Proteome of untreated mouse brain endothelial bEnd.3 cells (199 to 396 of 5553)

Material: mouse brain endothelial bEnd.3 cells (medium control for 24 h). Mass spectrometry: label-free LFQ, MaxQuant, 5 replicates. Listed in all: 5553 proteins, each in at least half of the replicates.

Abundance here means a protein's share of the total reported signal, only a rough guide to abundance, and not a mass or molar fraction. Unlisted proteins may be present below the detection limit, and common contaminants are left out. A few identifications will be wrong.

- Hadhb | 0.097%
- Tmsb4x | 0.097%
- Rpl23a | 0.096%
- Tpt1 | 0.096%
- Ctnnb1 | 0.096%
- Vat1 | 0.095%
- Rps9 | 0.095%
- Glod4 | 0.094%
- Gcn1 | 0.094%
- Dpysl3 | 0.094%
- Tufm | 0.094%
- Rasip1 | 0.093%
- Dpysl2 | 0.093%
- Ipo5 | 0.093%
- Ap2b1 | 0.093%
- Rpl12 | 0.092%
- Gstp1/Gstp2 | 0.092%
- Rack1 | 0.091%
- H1-1 | 0.091%
- Mif | 0.091%
- Rps8 | 0.091%
- Vdac2 | 0.09%
- Sod1 | 0.09%
- Eif3a | 0.09%
- Phb1 | 0.09%
- Hnrnpd | 0.09%
- S100a11 | 0.09%
- Pdlim1 | 0.089%
- Cmtr1 | 0.089%
- Copg1 | 0.089%
- Atp5pd | 0.088%
- Rps5 | 0.088%
- Copb1 | 0.088%
- Gnb2 | 0.088%
- Snrnp200 | 0.088%
- Nedd4 | 0.088%
- Swap70 | 0.088%
- H1-4 | 0.088%
- Rps11 | 0.087%
- Slc25a3 | 0.087%
- Prpf8 | 0.087%
- Serbp1 | 0.087%
- Palld | 0.086%
- Fh | 0.085%
- Cttn | 0.085%
- Rpl27a | 0.085%
- Lta4h | 0.085%
- Atp2a2 | 0.085%
- Mcam | 0.083%
- Trim28 | 0.083%
- Rps20 | 0.083%
- Ogdh | 0.082%
- Pebp1 | 0.082%
- Rpl11 | 0.081%
- Ddx1 | 0.081%
- Myl12a | 0.081%
- Atp1a1 | 0.081%
- Atic | 0.081%
- Lrrc59 | 0.081%
- Gnai2 | 0.08%
- Rpn1 | 0.08%
- Sec31a | 0.08%
- Por | 0.08%
- Rps12 | 0.08%
- Eif4g1 | 0.079%
- Ube2l3 | 0.079%
- Hspe1 | 0.079%
- Rpl8 | 0.078%
- Serpinb6 | 0.078%
- Hyou1 | 0.078%
- Rps16 | 0.078%
- Hnrnpab | 0.078%
- G6pdx | 0.078%
- Septin9 | 0.077%
- Capn2 | 0.077%
- Psmd11 | 0.077%
- Septin7 | 0.077%
- Rrbp1 | 0.076%
- Rpl13 | 0.076%
- Etfa | 0.075%
- Hnrnph1 | 0.075%
- Rab7a | 0.075%
- Hnrnpc | 0.075%
- Khsrp | 0.074%
- Septin2 | 0.074%
- Hnrnpl | 0.074%
- Vars1 | 0.074%
- Eif2s3x | 0.074%
- Atp6v1a | 0.073%
- Hdlbp | 0.073%
- Prdx5 | 0.073%
- Hsd17b10 | 0.073%
- Col18a1 | 0.073%
- Acat1 | 0.073%
- Arpc1b | 0.073%
- Rps18 | 0.073%
- Psma5 | 0.073%
- Lrpprc | 0.072%
- Rpn2 | 0.072%
- Rhoa | 0.072%
- Phgdh | 0.072%
- Ahcy | 0.072%
- Pcna | 0.072%
- Rtcb | 0.072%
- Rpl28 | 0.072%
- Psmd1 | 0.072%
- Hmgb1 | 0.072%
- Eef1b | 0.071%
- Cdc42 | 0.071%
- Kif5b | 0.071%
- Uggt1 | 0.071%
- Eif2s2 | 0.07%
- Erh | 0.07%
- H3c2 | 0.069%
- Shmt2 | 0.069%
- G3bp1 | 0.069%
- Cse1l | 0.069%
- Lap3 | 0.068%
- Gbp9 | 0.068%
- Sf3b1 | 0.068%
- P4ha1 | 0.068%
- Gm49804 | 0.068%
- Rpl23 | 0.067%
- Hnrnpa1 | 0.067%
- Rpl27 | 0.067%
- Dlst | 0.067%
- Rpl31 | 0.067%
- Tpp2 | 0.067%
- Pnp | 0.067%
- Ssb | 0.066%
- Ywhaq | 0.066%
- Txnrd1 | 0.066%
- Capzb | 0.066%
- Acot9/Acot10 | 0.066%
- Pfkl | 0.066%
- Dld | 0.066%
- Upp1 | 0.066%
- Hnrnpa0 | 0.065%
- Prep | 0.065%
- Zyx | 0.065%
- Idh3a | 0.065%
- Rpl10/Rpl10l | 0.065%
- Cad | 0.065%
- Icam2 | 0.065%
- Slc25a24 | 0.065%
- Copb2 | 0.065%
- Rpl15 | 0.065%
- Akap12 | 0.065%
- Atl3 | 0.065%
- Vdac1 | 0.065%
- Mapk1 | 0.065%
- Eif2s1 | 0.064%
- Srsf1 | 0.064%
- Dnm1l | 0.064%
- Cavin2 | 0.064%
- Psmc2 | 0.064%
- Acly | 0.063%
- Psma1 | 0.063%
- Ppp1ca | 0.063%
- Ap2a1 | 0.063%
- Rpl18 | 0.062%
- Niban2 | 0.062%
- Matr3 | 0.062%
- Etfb | 0.061%
- Eif3b | 0.061%
- Arpc2 | 0.061%
- Cnn3 | 0.061%
- Esyt1 | 0.061%
- Ehd1 | 0.061%
- Psmd13 | 0.061%
- Nono | 0.061%
- Psmc5 | 0.06%
- Rps14 | 0.06%
- Rpl14 | 0.06%
- Ktn1 | 0.06%
- Psma6 | 0.059%
- Hint1 | 0.059%
- Aars1 | 0.059%
- Actr2 | 0.058%
- Mtap | 0.058%
- Banf1 | 0.058%
- Slc25a4 | 0.058%
- Psmc6 | 0.058%
- Mthfd1 | 0.058%
- Eftud2 | 0.058%
- Clic4 | 0.058%
- Xpo1 | 0.057%
- Arf1/Arf3 | 0.057%
- Rock2 | 0.057%
- Usp5 | 0.056%
- Rpl5 | 0.056%
- Rbmxl1 | 0.056%
- Ctps1 | 0.056%
- Rps23 | 0.056%
- Psma7 | 0.056%
- Fabp5 | 0.056%
- Pitpna | 0.055%
- Numa1 | 0.055%